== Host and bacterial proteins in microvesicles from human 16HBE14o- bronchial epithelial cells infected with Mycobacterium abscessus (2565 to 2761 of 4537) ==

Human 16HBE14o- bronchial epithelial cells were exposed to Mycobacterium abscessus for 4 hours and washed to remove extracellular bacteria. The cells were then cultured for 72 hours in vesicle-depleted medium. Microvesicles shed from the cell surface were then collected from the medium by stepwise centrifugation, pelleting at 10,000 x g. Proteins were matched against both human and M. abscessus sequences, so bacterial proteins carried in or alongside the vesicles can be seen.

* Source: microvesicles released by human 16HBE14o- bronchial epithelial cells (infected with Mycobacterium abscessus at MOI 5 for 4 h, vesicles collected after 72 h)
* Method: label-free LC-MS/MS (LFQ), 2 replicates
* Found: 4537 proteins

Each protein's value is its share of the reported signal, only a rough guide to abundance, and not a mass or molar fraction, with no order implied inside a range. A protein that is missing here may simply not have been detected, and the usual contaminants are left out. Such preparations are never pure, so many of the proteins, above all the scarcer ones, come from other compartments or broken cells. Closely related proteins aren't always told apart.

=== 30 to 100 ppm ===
symbol,protein name,matched species,annotated in
ACAT1,"Acetyl-CoA acetyltransferase, mitochondrial",Homo sapiens,mitochondrion
ADSL,Adenylosuccinate lyase,Homo sapiens,
AK3,"GTP:AMP phosphotransferase AK3, mitochondrial",Homo sapiens,mitochondrion
ANKFY1,Rabankyrin-5,Homo sapiens,cytoplasm and endosome membrane
ANO6,Anoctamin-6,Homo sapiens,cell membrane
ARHGAP17,Rho GTPase-activating protein 17,Homo sapiens,membrane and cytoplasm
aroB,3-dehydroquinate synthase,Mycobacteroides abscessus,
ATP6V0A1,V-type proton ATPase 116 kDa subunit a 1,Homo sapiens,cytoplasmic vesicle and clathrin-coated vesicle membrane
ATP6V1C1,V-type proton ATPase subunit C 1,Homo sapiens,cytoplasmic vesicle and secretory vesicle
BAG2,BAG family molecular chaperone regulator 2,Homo sapiens,
BCLAF1,Bcl-2-associated transcription factor 1,Homo sapiens,cytoplasm and nucleus
CCNB1,G2/mitotic-specific cyclin-B1,Homo sapiens,cytoplasm and nucleus
CDV3,Protein CDV3 homolog,Homo sapiens,cytoplasm
CFAP47,Cilia- and flagella-associated protein 47,Homo sapiens,cytoplasm and cytoskeleton
CHMP1A,Charged multivesicular body protein 1a,Homo sapiens,cytoplasm and endosome membrane
CLINT1,Clathrin interactor 1,Homo sapiens,cytoplasm and perinuclear region
CLUH,Clustered mitochondria protein homolog,Homo sapiens,cytoplasm and cytoplasmic granule
cpfC,Coproporphyrin III ferrochelatase,Mycobacteroides abscessus,cytoplasm
CPSF6,Cleavage and polyadenylation specificity factor subunit 6,Homo sapiens,nucleus and nucleoplasm
CRELD2,Protein disulfide isomerase CRELD2,Homo sapiens,endoplasmic reticulum
CUTA,Protein CutA,Homo sapiens,
DCK,Deoxycytidine kinase,Homo sapiens,nucleus
DCTN2,Dynactin subunit 2,Homo sapiens,cytoplasm and cytoskeleton
ddl,D-alanine--D-alanine ligase,Mycobacteroides abscessus,
DNAJA3,"DnaJ homolog subfamily A member 3, mitochondrial",Homo sapiens,mitochondrion and cytoplasm
DNAJC7,DnaJ homolog subfamily C member 7,Homo sapiens,cytoplasm and nucleus
DPM1,Dolichol-phosphate mannosyltransferase subunit 1,Homo sapiens,endoplasmic reticulum
ECPAS,Proteasome adapter and scaffold protein ECM29,Homo sapiens,endoplasmic reticulum and endosome
ectC,L-ectoine synthase,Mycobacteroides abscessus,
EIF4G2,Eukaryotic translation initiation factor 4 gamma 2,Homo sapiens,
EMC7,Endoplasmic reticulum membrane protein complex subunit 7,Homo sapiens,endoplasmic reticulum
ENDOD1,Endonuclease domain-containing 1 protein,Homo sapiens,secreted
ERAP1,Endoplasmic reticulum aminopeptidase 1,Homo sapiens,endoplasmic reticulum
ESYT2,Extended synaptotagmin-2,Homo sapiens,cell membrane and endoplasmic reticulum
FXR2,RNA-binding protein FXR2,Homo sapiens,cytoplasm and cytoplasmic ribonucleoprotein granule
GATD3,"Glutamine amidotransferase-like class 1 domain-containing protein 3, mitochondrial",Homo sapiens,mitochondrion
GDI1,Rab GDP dissociation inhibitor alpha,Homo sapiens,cytoplasm and Golgi
GEMIN5,Gem-associated protein 5,Homo sapiens,nucleus and nucleoplasm
GMPPA,Mannose-1-phosphate guanylyltransferase regulatory subunit alpha,Homo sapiens,cytoplasm
GMPPB,Mannose-1-phosphate guanylyltransferase catalytic subunit beta,Homo sapiens,cytoplasm
GNA11,Guanine nucleotide-binding protein subunit alpha-11,Homo sapiens,cell membrane and cytoplasm
GNE,Bifunctional UDP-N-acetylglucosamine 2-epimerase/N-acetylmannosamine kinase,Homo sapiens,cytoplasm and cytosol
GOT1,"Aspartate aminotransferase, cytoplasmic",Homo sapiens,cytoplasm
GPAA1,GPI-anchor transamidase component GPAA1,Homo sapiens,endoplasmic reticulum
GRSF1,G-rich sequence factor 1,Homo sapiens,mitochondrion and cytoplasm
GTPBP4,GTP-binding protein 4,Homo sapiens,nucleus and nucleolus
GYS1,"Glycogen [starch] synthase, muscle",Homo sapiens,
hisC,Histidinol-phosphate aminotransferase,Mycobacteroides abscessus,
IPO4,Importin-4,Homo sapiens,cytoplasm and nucleus
ITGA5,Integrin alpha-5,Homo sapiens,cell membrane and cell junction
KIF2C,Kinesin-like protein KIF2C,Homo sapiens,cytoplasm and cytoskeleton
LBR,Delta(14)-sterol reductase LBR,Homo sapiens,nucleus and endoplasmic reticulum
LMF2,Lipase maturation factor 2,Homo sapiens,endoplasmic reticulum
LPP,Lipoma-preferred partner,Homo sapiens,nucleus and cytoplasm
MAB_0103,FAD-containing monooxygenase EthA,Mycobacteroides abscessus,
MAB_0186c,Probable arabinosyltransferase A,Mycobacteroides abscessus,
MAB_0255,Acyl-CoA dehydrogenase,Mycobacteroides abscessus,
MAB_0307c,Lipoprotein,Mycobacteroides abscessus,
MAB_0363c,Glutamine-fructose-6-phosphate transaminase,Mycobacteroides abscessus,
MAB_0389c,Regulatory protein,Mycobacteroides abscessus,
MAB_0463c,Probable oxidase (Copper-binding protein),Mycobacteroides abscessus,
MAB_0561,Uncharacterized protein,Mycobacteroides abscessus,
MAB_0565c,Mycobacterium membrane protein,Mycobacteroides abscessus,
MAB_0580,Probable acyl-CoA dehydrogenase FadE,Mycobacteroides abscessus,
MAB_0598,Short-chain dehydrogenase/reductase,Mycobacteroides abscessus,
MAB_0642,Glyoxalase/bleomycin resistance protein,Mycobacteroides abscessus,
MAB_0763c,Probable oxidoreductase,Mycobacteroides abscessus,
MAB_0900c,Phenylacetic acid degradation protein PaaN,Mycobacteroides abscessus,
MAB_0955c,histidine kinase,Mycobacteroides abscessus,
MAB_0957,Secreted protein,Mycobacteroides abscessus,
MAB_0964,Kanamycin biosynthetic protein,Mycobacteroides abscessus,
MAB_1004c,DUF3329 domain-containing protein,Mycobacteroides abscessus,
MAB_1010c,MCE family protein,Mycobacteroides abscessus,
MAB_1040,ADP/GDP-polyphosphate phosphotransferase,Mycobacteroides abscessus,
MAB_1188c,Probable acyl-CoA dehydrogenase,Mycobacteroides abscessus,
MAB_1289c,SnoaL-like domain-containing protein,Mycobacteroides abscessus,
MAB_1292c,Probable O-methyltransferase OMT,Mycobacteroides abscessus,
MAB_1305,Probable short-chain dehydrogenase/reductase,Mycobacteroides abscessus,
MAB_1332,Probable fatty-acid-CoA ligase FadD,Mycobacteroides abscessus,
MAB_1340,Cytokinin riboside 5'-monophosphate phosphoribohydrolase,Mycobacteroides abscessus,
MAB_1485,dITP/XTP pyrophosphatase,Mycobacteroides abscessus,
MAB_1604,Dihydrofolate synthase/folylpolyglutamate synthase,Mycobacteroides abscessus,
MAB_1704c,1-aminocyclopropane-1-carboxylate deaminase,Mycobacteroides abscessus,
MAB_1706c,TPM domain-containing protein,Mycobacteroides abscessus,
MAB_1992c,Probable polyprenyl synthetase,Mycobacteroides abscessus,
MAB_2046,"Possible transcriptional regulator, TetR family",Mycobacteroides abscessus,
MAB_2066c,Biotin-dependent 3-methylcrotonyl-coenzyme A carboxylase alpha1 subunit,Mycobacteroides abscessus,
MAB_2084,alcohol dehydrogenase,Mycobacteroides abscessus,
MAB_2290,"Probable transcriptional regulator, TetR",Mycobacteroides abscessus,
MAB_2361,DNA repair protein RecN,Mycobacteroides abscessus,
MAB_2623c,Branched-chain amino acid ABC transporter (LivG),Mycobacteroides abscessus,
MAB_2977,Hydrolase,Mycobacteroides abscessus,
MAB_3333,Probable conserved lipoprotein LppZ,Mycobacteroides abscessus,
MAB_3376,Activator of Hsp90 ATPase homologue 1/2-like C-terminal domain-containing protein,Mycobacteroides abscessus,
MAB_3429,Integral membrane protein,Mycobacteroides abscessus,
MAB_3470c,acetolactate synthase,Mycobacteroides abscessus,
MAB_3596c,"Transcriptional regulator, TetR family",Mycobacteroides abscessus,
MAB_3601c,mannose-6-phosphate isomerase,Mycobacteroides abscessus,
MAB_3761c,Zinc finger CGNR domain-containing protein,Mycobacteroides abscessus,
MAB_3809c,Probable cutinase Cut4,Mycobacteroides abscessus,
MAB_3981c,Probable zinc metalloprotease,Mycobacteroides abscessus,
MAB_4274c,Lipoprotein,Mycobacteroides abscessus,
MAB_4318,Uncharacterized protein,Mycobacteroides abscessus,
MAB_4418,Succinate-semialdehyde dehydrogenase,Mycobacteroides abscessus,
MAB_4557c,LemA family protein,Mycobacteroides abscessus,
MAB_4570c,Probable enoyl-CoA hydratase/isomerase,Mycobacteroides abscessus,
MAB_4577c,NAD(P) transhydrogenase subunit beta,Mycobacteroides abscessus,
MAB_4584c,Putative S-adenosyl-L-methionine-dependent methyltransferase MAB_4584c,Mycobacteroides abscessus,
MAB_4589c,Phosphotransferase,Mycobacteroides abscessus,
MAB_4736,Thioredoxin-like fold domain-containing protein,Mycobacteroides abscessus,
MAB_4926,DUF445 domain-containing protein,Mycobacteroides abscessus,
MAB_4936,Secreted protein,Mycobacteroides abscessus,
MACF1,Microtubule actin crosslinking factor 1,Homo sapiens,
MAP4K4,Mitogen-activated protein kinase kinase kinase kinase 4,Homo sapiens,cytoplasm
MAT2B,Methionine adenosyltransferase 2 subunit beta,Homo sapiens,
METAP1,Methionine aminopeptidase 1,Homo sapiens,cytoplasm
MMGT1,ER membrane protein complex subunit 5,Homo sapiens,endoplasmic reticulum and Golgi
MOGS,Mannosyl-oligosaccharide glucosidase,Homo sapiens,endoplasmic reticulum
MOV10,Helicase MOV-10,Homo sapiens,cytoplasm and p-body
MRPL39,Large ribosomal subunit protein mL39,Homo sapiens,mitochondrion
MRPL4,Large ribosomal subunit protein uL4m,Homo sapiens,mitochondrion
MRTO4,mRNA turnover protein 4 homolog,Homo sapiens,nucleus and nucleolus
MTCH1,Mitochondrial carrier homolog 1,Homo sapiens,mitochondrion
MTHFD1L,"Monofunctional C1-tetrahydrofolate synthase, mitochondrial",Homo sapiens,mitochondrion
MTREX,Exosome RNA helicase MTR4,Homo sapiens,nucleus and nucleoplasm
MVK,Mevalonate kinase,Homo sapiens,cytoplasm and peroxisome
MVP,Major vault protein,Homo sapiens,cytoplasm and nucleus
MYG1,MYG1 exonuclease,Homo sapiens,nucleus and nucleoplasm
MYLK,"Myosin light chain kinase, smooth muscle",Homo sapiens,cytoplasm and cell projection
MYO5C,Unconventional myosin-Vc,Homo sapiens,
NAA25,"N-alpha-acetyltransferase 25, NatB auxiliary subunit",Homo sapiens,cytoplasm
NCKAP1,Nck-associated protein 1,Homo sapiens,cell membrane and cell projection
NCLN,BOS complex subunit NCLN,Homo sapiens,endoplasmic reticulum
NFKB2,Nuclear factor NF-kappa-B p100 subunit,Homo sapiens,nucleus and cytoplasm
NRAS,GTPase NRas,Homo sapiens,cell membrane and Golgi
NUDT5,ADP-sugar pyrophosphatase,Homo sapiens,nucleus
NUP155,Nuclear pore complex protein Nup155,Homo sapiens,nucleus and nuclear pore complex
OCLN,Occludin,Homo sapiens,cell membrane and cell junction
ORMDL2/ORMDL1,ORM1-like protein 2,Homo sapiens,endoplasmic reticulum
oxaA,Membrane protein insertase YidC,Mycobacteroides abscessus,
PAPSS1,Bifunctional 3'-phosphoadenosine 5'-phosphosulfate synthase 1,Homo sapiens,
pat,Aromatic amino acid aminotransferase,Mycobacteroides abscessus,
PDCD6,Programmed cell death protein 6,Homo sapiens,endoplasmic reticulum and cytoplasmic vesicle
PDHA1,"Pyruvate dehydrogenase E1 component subunit alpha, somatic form, mitochondrial",Homo sapiens,mitochondrion
pdxT,Pyridoxal 5'-phosphate synthase subunit PdxT,Mycobacteroides abscessus,
PEA15,Astrocytic phosphoprotein PEA-15,Homo sapiens,cytoplasm
PGM2,Phosphopentomutase,Homo sapiens,cytoplasm and cytosol
PICALM,Phosphatidylinositol-binding clathrin assembly protein,Homo sapiens,cell membrane and membrane
PMPCB,Mitochondrial-processing peptidase subunit beta,Homo sapiens,mitochondrion
PPP2R1B,Serine/threonine-protein phosphatase 2A 65 kDa regulatory subunit A beta isoform,Homo sapiens,
PPP5C,Serine/threonine-protein phosphatase 5,Homo sapiens,nucleus and cytoplasm
PRC1,Protein regulator of cytokinesis 1,Homo sapiens,nucleus and cytoplasm
PRKRA,Interferon-inducible double-stranded RNA-dependent protein kinase activator A,Homo sapiens,cytoplasm and perinuclear region
PTGES2,Prostaglandin E synthase 2,Homo sapiens,Golgi and cytoplasm
pyrC,Dihydroorotase,Mycobacteroides abscessus,
pyrD,Dihydroorotate dehydrogenase (quinone),Mycobacteroides abscessus,cell membrane
RAB22A,Ras-related protein Rab-22A,Homo sapiens,endosome membrane and cell membrane
RAB25,Ras-related protein Rab-25,Homo sapiens,cell membrane and cytoplasmic vesicle
RAB5A,Ras-related protein Rab-5A,Homo sapiens,cell membrane and early endosome membrane
RBM25,RNA-binding protein 25,Homo sapiens,nucleus and cytoplasm
RBM4,RNA-binding protein 4,Homo sapiens,nucleus and nucleolus
RFC4,Replication factor C subunit 4,Homo sapiens,nucleus
RFC5,Replication factor C subunit 5,Homo sapiens,nucleus
RIGI,Antiviral innate immune response receptor RIG-I,Homo sapiens,cytoplasm and cell projection
rimP,Ribosome maturation factor RimP,Mycobacteroides abscessus,cytoplasm
ROMO1,Reactive oxygen species modulator 1,Homo sapiens,mitochondrion
rpe,Ribulose-phosphate 3-epimerase,Mycobacteroides abscessus,
SAMHD1,Deoxynucleoside triphosphate triphosphohydrolase SAMHD1,Homo sapiens,nucleus and chromosome
SART3,"Spliceosome associated factor 3, U4/U6 recycling protein",Homo sapiens,nucleus and nucleoplasm
SEC62,Translocation protein SEC62,Homo sapiens,endoplasmic reticulum
SEC63,Translocation protein SEC63 homolog,Homo sapiens,endoplasmic reticulum
SGTA,Small glutamine-rich tetratricopeptide repeat-containing protein alpha,Homo sapiens,cytoplasm and nucleus
SH3GL1,Endophilin-A2,Homo sapiens,cytoplasm and early endosome membrane
SLC5A6,Sodium-dependent multivitamin transporter,Homo sapiens,cell membrane and apical cell membrane
SLC7A1,High affinity cationic amino acid transporter 1,Homo sapiens,cell membrane
SMPDL3B,Acid sphingomyelinase-like phosphodiesterase 3b,Homo sapiens,secreted and cell membrane
SNRPB2,U2 small nuclear ribonucleoprotein B'',Homo sapiens,nucleus
SNX9,Sorting nexin-9,Homo sapiens,cytoplasmic vesicle membrane and cell membrane
SRRM2,Serine/arginine repetitive matrix protein 2,Homo sapiens,nucleus
STAT2,Signal transducer and activator of transcription 2,Homo sapiens,cytoplasm and nucleus
STAT3,Signal transducer and activator of transcription 3,Homo sapiens,cytoplasm and nucleus
SUMO1,Small ubiquitin-related modifier 1,Homo sapiens,nucleus and cytoplasm
TCERG1,Transcription elongation regulator 1,Homo sapiens,nucleus
TCIRG1,V-type proton ATPase 116 kDa subunit a 3,Homo sapiens,membrane
TCOF1,Treacle protein,Homo sapiens,nucleus and nucleolus
TMBIM1,Protein lifeguard 3,Homo sapiens,membrane and lysosome
TMEM126A,Transmembrane protein 126A,Homo sapiens,mitochondrion
TMX3,Protein disulfide-isomerase TMX3,Homo sapiens,endoplasmic reticulum
TOMM34,Mitochondrial import receptor subunit TOM34,Homo sapiens,cytoplasm and mitochondrion
TOR1A,Torsin-1A,Homo sapiens,endoplasmic reticulum and nucleus
TRMT10C,tRNA methyltransferase 10 homolog C,Homo sapiens,mitochondrion
TXLNA,Alpha-taxilin,Homo sapiens,
TXNL1,Thioredoxin-like protein 1,Homo sapiens,cytoplasm and nucleus
UBE2D1/UBE2D4,Ubiquitin-conjugating enzyme E2 D1,Homo sapiens,cytoplasm
UFM1,Ubiquitin-fold modifier 1,Homo sapiens,nucleus and cytoplasm
VMP1,Vacuole membrane protein 1,Homo sapiens,endoplasmic reticulum and cell membrane
WDR11,WD repeat-containing protein 11,Homo sapiens,cytoplasm and cytoskeleton